Title: pth – Peptidyl-tRNA hydrolase in Zymomonas mobilis [Q5NL75]

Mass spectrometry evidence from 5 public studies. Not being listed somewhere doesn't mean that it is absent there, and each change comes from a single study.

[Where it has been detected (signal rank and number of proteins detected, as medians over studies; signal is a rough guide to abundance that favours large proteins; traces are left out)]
cultured cells | rank 1000 of 1600 (4 studies, 920 to 1100)

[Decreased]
cellobiose-adapted growth vs glucose growth — cell pellets of Zymomonas mobilis ZM4 expressing Caulobacter crescentus glycosyl hydrolase GH3 — 3.2× (n=3)
6 h vs first sample during ammonium-limited shift to N2 fixation — anaerobic minimal-medium cultures of Zymomonas mobilis ZM4 grown on glucose — 2.1× (n=3)
0.3 M ethanol vs untreated minimal medium — Zymomonas mobilis ZM4 cultures grown anaerobically — 2.1× (n=3)
0.6 M ethanol vs untreated minimal medium — Zymomonas mobilis ZM4 cultures grown anaerobically — 2× (n=3)
0.8 M ethanol vs untreated minimal medium — Zymomonas mobilis ZM4 cultures grown anaerobically — 2.1× (n=3)